**ebf3a (EBF transcription factor 3a) in Danio rerio**

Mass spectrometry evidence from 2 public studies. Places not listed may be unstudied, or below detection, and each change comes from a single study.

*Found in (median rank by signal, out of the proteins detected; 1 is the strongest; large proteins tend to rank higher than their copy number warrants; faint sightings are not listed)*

- PAC2 cells — no. 3600 of 6400 (1 study)

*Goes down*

- day 14 (stationary phase) vs day 8 (exponential phase) — zebrafish PAC2 embryonic cell line cultured cells — 1.5-fold (n=4)

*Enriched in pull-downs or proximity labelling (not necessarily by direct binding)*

- AHA-labeled (4 mM, 48 h) vs unlabeled control — BONCAT (DBCO-agarose click) pull-downs from whole zebrafish larvae — 3.7-fold (n=3)